# Arabidopsis thaliana Nicotianamine synthase 3 (NAS3) [O80483]

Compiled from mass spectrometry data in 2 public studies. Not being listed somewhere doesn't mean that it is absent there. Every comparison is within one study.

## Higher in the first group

whole Arabidopsis thaliana plants; var1-1 mutant vs wild type, under cold stress at 12 °C: 4.4x (n=3)
Arabidopsis thaliana Col-0 plants; nitrogen starvation vs control with nitrogen: 3.6x (n=4)
Arabidopsis thaliana plants; nitrogen starvation vs control with nitrogen, in atg5 knockout: quantified only in atg5 N starvation (n=4)
Arabidopsis thaliana plants; nitrogen starvation vs control with nitrogen, in atg7 knockout: 3.5x (n=4)
Arabidopsis thaliana plants; nitrogen starvation vs control with nitrogen, in atg8 nine-gene mutant: 2x (n=4)